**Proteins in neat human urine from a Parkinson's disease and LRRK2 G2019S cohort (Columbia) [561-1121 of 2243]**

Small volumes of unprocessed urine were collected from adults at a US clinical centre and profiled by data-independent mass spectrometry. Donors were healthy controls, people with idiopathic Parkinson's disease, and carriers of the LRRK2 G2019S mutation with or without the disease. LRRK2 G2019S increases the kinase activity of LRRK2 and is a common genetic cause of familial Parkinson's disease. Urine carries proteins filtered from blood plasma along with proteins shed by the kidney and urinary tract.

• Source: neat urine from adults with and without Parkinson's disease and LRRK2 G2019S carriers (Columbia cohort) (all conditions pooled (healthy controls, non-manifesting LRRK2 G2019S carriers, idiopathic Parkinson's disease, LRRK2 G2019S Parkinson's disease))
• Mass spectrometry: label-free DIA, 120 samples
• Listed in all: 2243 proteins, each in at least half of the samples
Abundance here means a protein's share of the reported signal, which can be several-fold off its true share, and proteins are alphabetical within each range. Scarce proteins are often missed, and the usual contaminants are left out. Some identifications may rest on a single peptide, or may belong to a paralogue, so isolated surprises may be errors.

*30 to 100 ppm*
ABCB1; ABI3BP; ACE; ACTN4; ADAMTSL2; ADGRF1; ADGRF5; ADGRG1; ADGRL1; ADGRL4; ADH5; ADIPOQ; ADIRF; ADM; AHCY; AHNAK; AKR1A1; AKR1B1; AKR1C2; ALDH1A1; ALDH1L1; ALDH9A1; ALDOC; AMPH; ANXA1; ANXA11; ANXA13; ANXA2.
ANXA4; ANXA5; ANXA6; APCS; APLP2; ARSB; ASGR1; ASGR2; ATOX1; ATP1A1; ATP1B1; ATP6AP1; ATP6AP2; ATP6V1A; B3GNT2; B4GALT1; BAMBI; BANF1; BBOX1; BDH2; BGN; BIN1; BMPR2; BROX; BTLA; C11orf52; C11orf54; C1S.
C4BPB; C6orf120; C9; CADM2; CADM3; CALB1; CALCA; CALR; CAMP; CANT1; CANX; CAPG; CAPN7; CBR1; CCDC149; CD160; CD177; CD209; CD300E; CD320; CD33; CD34; CD38; CD46; CD9; CDC42; CDH15; CDH17.
CDH19; CDH3; CDHR2; CDHR5; CEACAM6; CETP; CFH; CFL1; CFL2; CHGA; CHMP2A; CHMP2B; CHMP4B; CHMP5; CKB; CLEC7A; CLIC1; CLN5; CLSTN1; CMBL; COL14A1; COL1A2; COL28A1; CPZ; CREB3L3; CRISP3; CRNN; CRYAB.
CRYL1; CSPG5; CST4; CUTA; CXCL16; CYBRD1; CYSTM1; DBI; DCHS1; DCTN2; DCXR; DDAH1; DDC; DDR2; DDT; DNPH1; EAPP; ECM1; EEF2; EFEMP2; ELANE; ENG; EPCAM; EPHA1; EPHA7; EPHB2; EPHB3; EPHB6.
EPS8L2; ESAM; ESD; F11; F12; F5; FAM151A; FAM3B; FAM83E; FASTKD3; FCAMR; FCER1A; FCGR2A; FCGR3B; FDX1; FGFBP2; FGFR1; FGFR3; FGFR4; FGL2; FKBP1A; FLRT2; FREM2; FUCA2; FZD8; GALM; GAS1; GAS6.
GBA1; GDI2; GGACT; GGCT; GGT6; GINM1; GLA; GLG1; GLO1; GNA11; GNAI3; GNB1; GOT1; GP1BA; GP2; GPC1; GPC3; GPD1; GPI; GPNMB; GPR37L1; GPRC5A; GSPT1; GSTO1; H2BC12/H2BC5/H2BC4/…; H3C1/H3-3A/H3-4/…; H4C1; HBD.
HGFAC; HLA-C; HMCN2; HRG; HSP90AA1; HSP90AB1; HSP90AB4P; HSPA5; HTRA3; HYAL1; ICAM1; IDH1; IDH2; IFNAR2; IGF2R; IGFALS; IGFBP5; IGFBP6; IGHG1; IGHV2-70D; IGHV3-13; IGHV3-49; IGHV3-72; IGHV5-51; IGKV1-27; IGKV1D-13/IGKV1-13; IGKV1D-16; IGKV2-40/IGKV2D-40.
IGKV6-21; IGKV6D-21; IGLV10-54; IGLV6-57; IGLV7-46; IGSF11; IL10RB; IL1R2; IL1RAP; IL1RN; IL6ST; ITFG1; ITGB1; ITIH1; ITIH2; IWS1; JAM3; JSRP1; KHK; KIAA0319L; KIR2DL3; KRT18; L1CAM; LAIR2; LAMA4; LAMC1; LASP1; LCP1.
LEAP2; LILRA1; LILRA5; LILRB4; LRRC15; LRRC25; LSAMP; LTBP1; LTBP3; LTBR; LY6D; LY6H; LYPD3; LYPD6B; LYPLA1; LYZ; MAN2B2; MATN4; MDK; MEGF8; MFAP5; MGP; MIA2; MIA3; MMP7; MMP9; MOGAT2; MPST.
MPZL1; MSLN; MSN; MT1X; MUC20; MYDGF; MYL6; MYLK; MYO5B; NAGA; NCAN; NCR3LG1; NECTIN3; NENF; NGFR; NHLRC3; NOTCH3; NPEPPS; NPNT; NPTN; NRAS; NUDT1; NXNL1; OAF; OLR1; OR5K4; PAM; PARK7.
PAXX; PBLD; PCBD1; PCDH12; PCDHGC5; PCOLCE2; PCSK1N; PDCD6; PDCD6IP; PDGFB; PDGFRA; PDZK1; PDZK1IP1; PEPD; PFN1; PGAM1; PHPT1; PIANP; PIP4K2A; PLA2G15; PLAUR; PLCD1; PLGLB1; PLXDC2; POTEF; PPIC; PPT1; PPT2.
PRDX5; PRDX6; PRELP; PRH1; PRND; PROM1; PSME1; PTK7; PTPRJ; PTPRN; PTPRS; PTTG1IP; PZP; QPRT; RAB25; RAB5C; RALB; RAP1B; RAP2B; RARRES2; RBP5; RECK; REG3A; RHOA; RIDA; RNF149; RNF167; RRAS.
S100A10; SCG2; SCN3B; SCNN1A; SCNN1G; SCPEP1; SDC2; SDF4; SDK1; SELENBP1; SELENOP; SELL; SERPINA4; SERPIND1; SERPINF1; SERPINI1; SEZ6L2; SFRP4; SGSH; SH3BGRL; SHMT1; SLC12A3; SLC3A2; SLC6A19; SLIT1; SLITRK1; SORD; SORL1.
SORT1; SRI; ST6GAL2; SUSD5; SYPL1; TCF24; TCN2; TFF3; TGFBR1; TGFBR2; THBS1; THBS4; TIMP1; TIMP2; TINAGL1; TKFC; TMEM106B; TMEM59; TMPRSS2; TNFRSF11A; TNFRSF12A; TNFRSF14; TNFRSF1B; TNR; TSG101; TSPAN1; TTYH2; TUBA1B.
TUBB4B; TXNDC17; TXNDC5; TYRO3; UBQLN1; UCHL1; UPK2; URB1; VAT1; VPS4A; VTA1; VWA1; WASF2; WDR1; WFDC1; XPNPEP2; XYLT1; YWHAE; YWHAZ; ZDBF2.

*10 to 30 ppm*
A2ML1; ACO1; ADAM8; ADAM9; ANG; ANXA3; APOC1; ARHGDIA; ARPC4; BASP1.
BLVRB; BTNL3; C1QB; C1QTNF5; CALU; CAPS; CAT; CCS; CCT3; CDC42BPB.
CDH16; CDH5; CEACAM5; CEACAM7; CLIC4; CNP; COL11A2; COL4A5; CREB3L2; CRYZ.
CTSG; CTTN; DCN; DLK2; DPYS; DSG2; DSP; EFNA2; EHD3; EIF5A.
ERP44; FAH; FCGBP; FMOD; GANAB; GASK1B; GLOD4; GNAI1; GNAI2; GPC4.
GSS; GSTM3; GUSB; HEBP2; HINT1; HLA-B; HPR; ICAM3; IGHV3-64D; IGLON5.
IGLV2-11; IGLV9-49; IL13RA1; IL2RA; KIF12; KLRK1; LAMB1; LAMB2; LEPR; LGMN.
LRRC19; LRRN4; LRRN4CL; MANBA; MFAP4; MMP2; MYOC; NAPRT; NME2; NT5C.
OGFOD3; Immunoglobulin delta heavy chain (P0DOX3); PCK1; PF4; PFN2; PGC; PGD; PODXL2; PROM2; PTGR1.
RAB10; RAB11A/RAB11B; RAB5B; RAB7A; RARRES1; RCN3; RNH1; S100A4; SCUBE2; SEMA5A.
SERPINB1; SHISA7; SLC28A1; SLC5A1; SLC6A8; SMO; SPAG9; SPINK5; SPPL2A; SSB.
STAB2; STOM; TGM4; TM9SF2; TMEM106A; URM1; VDAC1; VNN1; VPS37D; VWF.
YWHAG.